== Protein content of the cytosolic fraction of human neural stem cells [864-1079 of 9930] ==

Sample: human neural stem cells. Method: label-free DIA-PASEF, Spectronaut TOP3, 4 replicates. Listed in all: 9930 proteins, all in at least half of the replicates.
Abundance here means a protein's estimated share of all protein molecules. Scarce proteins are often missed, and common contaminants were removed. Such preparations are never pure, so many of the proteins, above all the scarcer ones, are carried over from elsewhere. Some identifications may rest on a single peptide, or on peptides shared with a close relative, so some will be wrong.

* UBE2V2 (Ubiquitin-conjugating enzyme E2 variant 2) [0.025%]
* RFC5 (Replication factor C subunit 5) [0.025%, known location: nucleus]
* PPP2R2A (Serine/threonine-protein phosphatase 2A 55 kDa regulatory subunit B alpha isoform) [0.025%]
* LASP1 (LIM and SH3 domain protein 1) [0.025%, known location: cytoplasm and cell cortex]
* MACF1 (Microtubule-actin cross-linking factor 1, isoforms 1/2/3/4/5) [0.025%, known location: cytoplasm and cytoskeleton]
* DDX42 (ATP-dependent RNA helicase DDX42) [0.025%, known location: cytoplasm and nucleus]
* ARRDC3 (Arrestin domain-containing protein 3) [0.025%, known location: cytoplasm and cell membrane]
* RNPEP (Aminopeptidase B) [0.025%, known location: secreted]
* ALDH6A1 (Methylmalonate-semialdehyde/malonate-semialdehyde dehydrogenase [acylating], mitochondrial) [0.025%, known location: mitochondrion]
* OGDH (2-oxoglutarate dehydrogenase complex component E1) [0.025%, known location: mitochondrion and nucleus]
* PLIN3 (Perilipin-3) [0.025%, known location: lipid droplet and endosome membrane]
* UQCRC2 (Cytochrome b-c1 complex subunit 2, mitochondrial) [0.025%, known location: mitochondrion]
* ATP1B3 (Sodium/potassium-transporting ATPase subunit beta-3) [0.025%, known location: apical cell membrane and basolateral cell membrane]
* SDHA (Succinate dehydrogenase [ubiquinone] flavoprotein subunit, mitochondrial) [0.025%, known location: mitochondrion]
* TPT1 (Translationally-controlled tumor protein) [0.025%, known location: cytoplasm]
* BDH2 (Dehydrogenase/reductase SDR family member 6) [0.025%, known location: cytoplasm]
* GDI1 (Rab GDP dissociation inhibitor alpha) [0.025%, known location: cytoplasm and Golgi]
* SRPRB (Signal recognition particle receptor subunit beta) [0.025%, known location: endoplasmic reticulum]
* UBE2V1 (Ubiquitin-conjugating enzyme E2 variant 1) [0.025%, known location: nucleus]
* LETM1 (Mitochondrial proton/calcium exchanger protein) [0.025%, known location: mitochondrion]
* HDHD5 (Haloacid dehalogenase-like hydrolase domain-containing 5) [0.025%]
* WARS1 (Tryptophan--tRNA ligase, cytoplasmic) [0.025%, known location: cytoplasm]
* EML4 (Echinoderm microtubule-associated protein-like 4) [0.025%, known location: cytoplasm and cytoskeleton]
* NUCB1 (Nucleobindin-1) [0.025%, known location: Golgi and cytoplasm]
* TYMS (Thymidylate synthase) [0.025%, known location: nucleus and cytoplasm]
* GMFB (Glia maturation factor beta) [0.025%]
* MTDH (Protein LYRIC) [0.025%, known location: endoplasmic reticulum and nucleus]
* LSM14A (Protein LSM14 homolog A) [0.025%, known location: cytoplasm and p-body]
* GPS1 (COP9 signalosome complex subunit 1) [0.025%, known location: cytoplasm and nucleus]
* HAT1 (Histone acetyltransferase type B catalytic subunit) [0.025%, known location: nucleus and mitochondrion]
* RAB2A (Ras-related protein Rab-2A) [0.025%, known location: endoplasmic reticulum and melanosome]
* CUTA (Protein CutA) [0.025%]
* SF3A1 (Splicing factor 3A subunit 1) [0.025%, known location: nucleus]
* LMNB1 (Lamin-B1) [0.025%, known location: nucleus]
* RBM39 (RNA-binding protein 39) [0.025%, known location: nucleus]
* PFKL (ATP-dependent 6-phosphofructokinase, liver type) [0.025%, known location: cytoplasm]
* TOMM20 (Mitochondrial import receptor subunit TOM20 homolog) [0.025%, known location: mitochondrion]
* FLOT2 (Flotillin-2) [0.024%, known location: cell membrane and membrane]
* ENAH (Protein enabled homolog) [0.024%, known location: cytoplasm and cytoskeleton]
* TUBA1C (Tubulin alpha-1C chain) [0.024%, known location: cytoplasm and cytoskeleton]
* POLR2A (DNA-directed RNA polymerase II subunit RPB1) [0.024%, known location: nucleus and cytoplasm]
* SNAPIN (SNARE-associated protein Snapin) [0.024%, known location: membrane and cytoplasm]
* GCN1 (Stalled ribosome sensor GCN1) [0.024%, known location: cytoplasm]
* SRSF7 (Serine/arginine-rich splicing factor 7) [0.024%, known location: nucleus and cytoplasm]
* TPP1 (Tripeptidyl-peptidase 1) [0.024%, known location: lysosome and melanosome]
* PGAM5 (Serine/threonine-protein phosphatase PGAM5, mitochondrial) [0.024%, known location: mitochondrion]
* PSMA7 (Proteasome subunit alpha type-7) [0.024%, known location: cytoplasm and nucleus]
* PSMD4 (26S proteasome non-ATPase regulatory subunit 4) [0.024%]
* JPT2 (Jupiter microtubule associated homolog 2) [0.024%, known location: cytoplasm and nucleus]
* SSRP1 (FACT complex subunit SSRP1) [0.024%, known location: nucleus and nucleolus]
* AP1B1 (AP-1 complex subunit beta-1) [0.024%, known location: Golgi and cytoplasmic vesicle]
* ARF5 (ADP-ribosylation factor 5) [0.024%, known location: Golgi and cytoplasm]
* XPO7 (Exportin-7) [0.024%, known location: cytoplasm and nucleus]
* CDK2 (Cyclin-dependent kinase 2) [0.024%, known location: cytoplasm and cytoskeleton]
* RHOA (Transforming protein RhoA) [0.024%, known location: cell membrane and cytoplasm]
* CTPS2 (CTP synthase 2) [0.024%]
* ABCE1 (ATP-binding cassette sub-family E member 1) [0.024%, known location: cytoplasm and mitochondrion]
* SEC31A (Protein transport protein Sec31A) [0.024%, known location: cytoplasm and cytoplasmic vesicle]
* MGST1 (Microsomal glutathione S-transferase 1) [0.024%, known location: endoplasmic reticulum and mitochondrion]
* ETFB (Electron transfer flavoprotein subunit beta) [0.024%, known location: mitochondrion]
* EDF1 (Endothelial differentiation-related factor 1) [0.024%, known location: cytoplasm and nucleus]
* HSDL1 (Inactive hydroxysteroid dehydrogenase-like protein 1) [0.024%, known location: mitochondrion]
* EIF2A (Eukaryotic translation initiation factor 2A) [0.024%]
* GORASP2 (Golgi reassembly-stacking protein 2) [0.024%, known location: Golgi and endoplasmic reticulum]
* AP3B1 (AP-3 complex subunit beta-1) [0.024%, known location: cytoplasmic vesicle and clathrin-coated vesicle membrane]
* NAV1 (Neuron navigator 1) [0.024%, known location: cytoplasm and cytoskeleton]
* CSRP2 (Cysteine and glycine-rich protein 2) [0.024%, known location: nucleus]
* EEF1E1 (Eukaryotic translation elongation factor 1 epsilon-1) [0.024%, known location: cytoplasm and cytosol]
* DNAJC9 (DnaJ homolog subfamily C member 9) [0.024%, known location: nucleus and cytoplasm]
* TOMM34 (Mitochondrial import receptor subunit TOM34) [0.024%, known location: cytoplasm and mitochondrion]
* ELOB (Elongin-B) [0.024%, known location: nucleus]
* YTHDF2 (YTH domain-containing family protein 2) [0.024%, known location: cytoplasm and cytosol]
* P4HA1 (Prolyl 4-hydroxylase subunit alpha-1) [0.024%, known location: endoplasmic reticulum]
* API5 (Apoptosis inhibitor 5) [0.024%, known location: nucleus and cytoplasm]
* HNRNPUL2 (Heterogeneous nuclear ribonucleoprotein U-like protein 2) [0.024%, known location: nucleus]
* HNRNPH3 (Heterogeneous nuclear ribonucleoprotein H3) [0.023%, known location: nucleus]
* LRP2 (Low-density lipoprotein receptor-related protein 2) [0.023%, known location: apical cell membrane and endosome lumen]
* EXOSC6 (Exosome complex component MTR3) [0.023%, known location: cytoplasm and nucleus]
* CTTN (Src substrate cortactin) [0.023%, known location: cytoplasm and cytoskeleton]
* SCCPDH (Saccharopine dehydrogenase-like oxidoreductase) [0.023%]
* PDAP1 (28 kDa heat- and acid-stable phosphoprotein) [0.023%]
* FXR1 (RNA-binding protein FXR1) [0.023%, known location: cytoplasm and cytoplasmic ribonucleoprotein granule]
* PFDN2 (Prefoldin subunit 2) [0.023%, known location: nucleus and cytoplasm]
* GSN (Gelsolin) [0.023%, known location: cytoplasm and cytoskeleton]
* UBAP2L (Ubiquitin-associated protein 2-like) [0.023%, known location: nucleus and chromosome]
* PKN1 (Serine/threonine-protein kinase N1) [0.023%, known location: cytoplasm and nucleus]
* TMEM64 (Transmembrane protein 64) [0.023%, known location: membrane and endoplasmic reticulum]
* SEC13 (Protein SEC13 homolog) [0.023%, known location: cytoplasmic vesicle and copii-coated vesicle membrane]
* TCEA1 (Transcription elongation factor A protein 1) [0.023%, known location: nucleus]
* DNAJB11 (DnaJ homolog subfamily B member 11) [0.023%, known location: endoplasmic reticulum]
* PABPN1 (Polyadenylate-binding protein 2) [0.023%, known location: nucleus and cytoplasm]
* COPE (Coatomer subunit epsilon) [0.023%, known location: cytoplasm and Golgi]
* RAB1A (Ras-related protein Rab-1A) [0.023%, known location: Golgi and endoplasmic reticulum]
* CEP170 (Centrosomal protein of 170 kDa) [0.023%, known location: cytoplasm and cytoskeleton]
* TP53I3 (Quinone oxidoreductase PIG3) [0.023%]
* NELFB (Negative elongation factor B) [0.023%, known location: nucleus]
* AHSA1 (Activator of 90 kDa heat shock protein ATPase homolog 1) [0.023%, known location: cytoplasm and cytosol]
* TTLL12 (Tubulin--tyrosine ligase-like protein 12) [0.023%, known location: cytoplasm and midbody]
* RAE1 (mRNA export factor RAE1) [0.023%, known location: cytoplasm and nucleus]
* KDM3B (Lysine-specific demethylase 3B) [0.023%, known location: nucleus]
* HK1 (Hexokinase-1) [0.023%, known location: mitochondrion and cytoplasm]
* PRPF31 (U4/U6 small nuclear ribonucleoprotein Prp31) [0.023%, known location: nucleus and cajal body]
* KTN1 (Kinectin) [0.023%, known location: endoplasmic reticulum]
* NAXE (NAD(P)H-hydrate epimerase) [0.023%, known location: mitochondrion and secreted]
* RPL10 (Large ribosomal subunit protein uL16) [0.023%, known location: cytoplasm]
* FAM98B (Protein FAM98B) [0.023%, known location: nucleus and cytoplasm]
* CTNND1 (Catenin delta-1) [0.023%, known location: cell junction and adherens junction]
* PPP5C (Serine/threonine-protein phosphatase 5) [0.023%, known location: nucleus and cytoplasm]
* PSPC1 (Paraspeckle component 1) [0.023%, known location: nucleus and nucleolus]
* AIMP2 (Aminoacyl tRNA synthase complex-interacting multifunctional protein 2) [0.022%, known location: cytoplasm and cytosol]
* UMPS (Uridine 5'-monophosphate synthase) [0.022%]
* GSS (Glutathione synthetase) [0.022%]
* PPP1CB (Serine/threonine-protein phosphatase PP1-beta catalytic subunit) [0.022%, known location: cytoplasm and nucleus]
* DECR1 (2,4-dienoyl-CoA reductase [(3E)-enoyl-CoA-producing], mitochondrial) [0.022%, known location: mitochondrion]
* SSR4 (Translocon-associated protein subunit delta) [0.022%, known location: endoplasmic reticulum]
* SELENBP1 (Methanethiol oxidase) [0.022%, known location: nucleus and cytoplasm]
* PCCB (Propionyl-CoA carboxylase beta chain, mitochondrial) [0.022%, known location: mitochondrion]
* PCNP (PEST proteolytic signal-containing nuclear protein) [0.022%, known location: nucleus]
* IST1 (IST1 homolog) [0.022%, known location: cytoplasmic vesicle and cytoplasm]
* MON1A (Vacuolar fusion protein MON1 homolog A) [0.022%]
* SPOP (Speckle-type POZ protein) [0.022%, known location: nucleus and cytoplasm]
* MOB4 (MOB-like protein phocein) [0.022%, known location: cytoplasm and perinuclear region]
* CNOT1 (CCR4-NOT transcription complex subunit 1) [0.022%, known location: cytoplasm and p-body]
* SLC16A1 (Monocarboxylate transporter 1) [0.022%, known location: cell membrane and basolateral cell membrane]
* ECH1 (Delta(3,5)-Delta(2,4)-dienoyl-CoA isomerase, mitochondrial) [0.022%, known location: mitochondrion and peroxisome]
* COPS4 (COP9 signalosome complex subunit 4) [0.022%, known location: cytoplasm and nucleus]
* OXCT1 (Succinyl-CoA:3-ketoacid coenzyme A transferase 1, mitochondrial) [0.022%, known location: mitochondrion]
* CNOT3 (CCR4-NOT transcription complex subunit 3) [0.022%, known location: cytoplasm and nucleus]
* ARPC2 (Actin-related protein 2/3 complex subunit 2) [0.022%, known location: cytoplasm and cytoskeleton]
* RAB11B (Ras-related protein Rab-11B) [0.022%, known location: recycling endosome membrane and cytoplasmic vesicle]
* PFDN5 (Prefoldin subunit 5) [0.022%, known location: nucleus and cytoplasm]
* NMT1 (Glycylpeptide N-tetradecanoyltransferase 1) [0.022%, known location: cytoplasm and cytosol]
* TCERG1 (Transcription elongation regulator 1) [0.022%, known location: nucleus]
* DLST (Dihydrolipoyllysine-residue succinyltransferase component of 2-oxoglutarate dehydrogenase complex, mitochondrial) [0.022%, known location: mitochondrion and nucleus]
* ERH (Enhancer of rudimentary homolog) [0.022%, known location: nucleus]
* FHL1 (Four and a half LIM domains protein 1) [0.022%, known location: cytoplasm and nucleus]
* DDX18 (ATP-dependent RNA helicase DDX18) [0.022%, known location: nucleus and nucleolus]
* SRRM1 (Serine/arginine repetitive matrix protein 1) [0.022%, known location: nucleus]
* DDT (D-dopachrome decarboxylase) [0.022%, known location: cytoplasm]
* CSTF2 (Cleavage stimulation factor subunit 2) [0.022%, known location: nucleus]
* STT3A (Dolichyl-diphosphooligosaccharide--protein glycosyltransferase subunit STT3A) [0.022%, known location: endoplasmic reticulum]
* MAD2L1 (Mitotic spindle assembly checkpoint protein MAD2A) [0.022%, known location: nucleus and chromosome]
* PFKM (ATP-dependent 6-phosphofructokinase, muscle type) [0.022%, known location: cytoplasm]
* ATP5F1D (ATP synthase F(1) complex subunit delta, mitochondrial) [0.022%, known location: mitochondrion]
* PRXL2B (Prostamide/prostaglandin F synthase) [0.022%, known location: cytoplasm and cytosol]
* SEC61A1 (Protein transport protein Sec61 subunit alpha isoform 1) [0.022%, known location: endoplasmic reticulum]
* CYCS (Cytochrome c) [0.022%, known location: mitochondrion]
* NCALD (Neurocalcin-delta) [0.022%]
* RAC1 (Ras-related C3 botulinum toxin substrate 1) [0.022%, known location: cell membrane and melanosome]
* RPA3 (Replication protein A 14 kDa subunit) [0.021%, known location: nucleus]
* MLEC (Malectin) [0.021%, known location: endoplasmic reticulum]
* NOP56 (Nucleolar protein 56) [0.021%, known location: nucleus and nucleolus]
* MRPS22 (Small ribosomal subunit protein mS22) [0.021%, known location: mitochondrion]
* GPX4 (Phospholipid hydroperoxide glutathione peroxidase GPX4) [0.021%, known location: mitochondrion and cytoplasm]
* SLC25A6 (ADP/ATP translocase 3) [0.021%, known location: mitochondrion and membrane]
* MYBBP1A (Myb-binding protein 1A) [0.021%, known location: cytoplasm and nucleus]
* ARPC3 (Actin-related protein 2/3 complex subunit 3) [0.021%, known location: cytoplasm and cytoskeleton]
* PRPF6 (Pre-mRNA-processing factor 6) [0.021%, known location: nucleus and nucleoplasm]
* COPS3 (COP9 signalosome complex subunit 3) [0.021%, known location: cytoplasm and nucleus]
* ABHD10 (Palmitoyl-protein thioesterase ABHD10, mitochondrial) [0.021%, known location: mitochondrion]
* TP53BP1 (TP53-binding protein 1) [0.021%, known location: nucleus and chromosome]
* CTBP2 (C-terminal-binding protein 2) [0.021%, known location: nucleus and synapse]
* PRDX4 (Peroxiredoxin-4) [0.021%, known location: cytoplasm and endoplasmic reticulum]
* SMC3 (Structural maintenance of chromosomes protein 3) [0.021%, known location: nucleus and chromosome]
* ATP6V1A (V-type proton ATPase catalytic subunit A) [0.021%, known location: cytoplasm and cytosol]
* AASS (Alpha-aminoadipic semialdehyde synthase, mitochondrial) [0.021%, known location: mitochondrion]
* MAGED2 (Melanoma-associated antigen D2) [0.021%]
* EIF2S3 (Eukaryotic translation initiation factor 2 subunit 3) [0.021%, known location: cytoplasm and cytosol]
* CPSF1 (Cleavage and polyadenylation specificity factor subunit 1) [0.021%, known location: nucleus and nucleoplasm]
* ALDH1B1 (Aldehyde dehydrogenase X, mitochondrial) [0.021%, known location: mitochondrion]
* SLC25A11 (Mitochondrial 2-oxoglutarate/malate carrier protein) [0.021%, known location: mitochondrion]
* SUCLG1 (Succinate--CoA ligase [ADP/GDP-forming] subunit alpha, mitochondrial) [0.021%, known location: mitochondrion]
* ANXA1 (Annexin A1) [0.021%, known location: nucleus and cytoplasm]
* ACAT1 (Acetyl-CoA acetyltransferase, mitochondrial) [0.021%, known location: mitochondrion]
* P3H1 (Prolyl 3-hydroxylase 1) [0.021%, known location: endoplasmic reticulum and secreted]
* G3BP2 (Ras GTPase-activating protein-binding protein 2) [0.021%, known location: cytoplasm and stress granule]
* MRPL12 (Large ribosomal subunit protein bL12m) [0.021%, known location: mitochondrion]
* HPRT1 (Hypoxanthine-guanine phosphoribosyltransferase) [0.021%, known location: cytoplasm]
* PDHA1 (Pyruvate dehydrogenase E1 component subunit alpha, somatic form, mitochondrial) [0.021%, known location: mitochondrion]
* RPL36A (Large ribosomal subunit protein eL42) [0.021%, known location: cytoplasm]
* ACTN4 (Alpha-actinin-4) [0.021%, known location: nucleus and cytoplasm]
* MANF (Mesencephalic astrocyte-derived neurotrophic factor) [0.021%, known location: secreted and endoplasmic reticulum]
* LYPLA2 (Acyl-protein thioesterase 2) [0.021%, known location: cytoplasm]
* ZRANB2 (Zinc finger Ran-binding domain-containing protein 2) [0.021%, known location: nucleus]
* RPS27A (Ubiquitin-ribosomal protein eS31 fusion protein) [0.021%, known location: cytoplasm and nucleus]
* ARGLU1 (Arginine and glutamate-rich protein 1) [0.021%, known location: nucleus and chromosome]
* TBCA (Tubulin-specific chaperone A) [0.021%, known location: cytoplasm and cytoskeleton]
* CLASP1 (CLIP-associating protein 1) [0.021%, known location: cytoplasm and cytoskeleton]
* GRSF1 (G-rich sequence factor 1) [0.021%, known location: mitochondrion and cytoplasm]
* PFDN6 (Prefoldin subunit 6) [0.02%]
* CHLSN (Protein cholesin) [0.02%, known location: secreted]
* PDCD5 (Programmed cell death protein 5) [0.02%]
* RTF1 (RNA polymerase-associated protein RTF1 homolog) [0.02%, known location: nucleus and nucleoplasm]
* PPID (Peptidyl-prolyl cis-trans isomerase D) [0.02%, known location: cytoplasm and nucleus]
* CARS1 (Cysteine--tRNA ligase, cytoplasmic) [0.02%, known location: cytoplasm]
* KIF2A (Kinesin-like protein KIF2A) [0.02%, known location: cytoplasm and cytoskeleton]
* PELP1 (Proline-, glutamic acid- and leucine-rich protein 1) [0.02%, known location: nucleus and nucleolus]
* NUP54 (Nucleoporin p54) [0.02%, known location: nucleus and nuclear pore complex]
* ACACA (Acetyl-CoA carboxylase 1) [0.02%, known location: cytoplasm and cytosol]
* PTBP2 (Polypyrimidine tract-binding protein 2) [0.02%, known location: nucleus]
* CUL3 (Cullin-3) [0.02%, known location: nucleus and Golgi]
* NIN (Ninein) [0.02%, known location: cytoplasm and cytoskeleton]
* PNP (Purine nucleoside phosphorylase) [0.02%, known location: cytoplasm]
* STX7 (Syntaxin-7) [0.02%, known location: early endosome membrane]
* SUCLA2 (Succinate--CoA ligase [ADP-forming] subunit beta, mitochondrial) [0.02%, known location: mitochondrion]
* PYCR1 (Pyrroline-5-carboxylate reductase 1, mitochondrial) [0.02%, known location: mitochondrion]
* CCAR1 (Cell division cycle and apoptosis regulator protein 1) [0.02%, known location: cytoplasm and perinuclear region]
* KPNA3 (Importin subunit alpha-4) [0.02%, known location: cytoplasm and nucleus]
* SDE2 (Splicing regulator SDE2) [0.02%, known location: nucleus and cytoplasm]
* CYRIB (CYFIP-related Rac1 interactor B) [0.02%, known location: membrane and mitochondrion]
* SCARB2 (Lysosome membrane protein 2) [0.02%, known location: lysosome]
* CNTFR (Ciliary neurotrophic factor receptor subunit alpha) [0.02%, known location: cell membrane]
* EIF3M (Eukaryotic translation initiation factor 3 subunit M) [0.02%, known location: cytoplasm]
* COPZ1 (Coatomer subunit zeta-1) [0.02%, known location: cytoplasm and Golgi]
* ITPR2 (Inositol 1,4,5-trisphosphate-gated calcium channel ITPR2) [0.02%, known location: endoplasmic reticulum and cytoplasmic vesicle]
* FDXR (NADPH:adrenodoxin oxidoreductase, mitochondrial) [0.02%, known location: mitochondrion]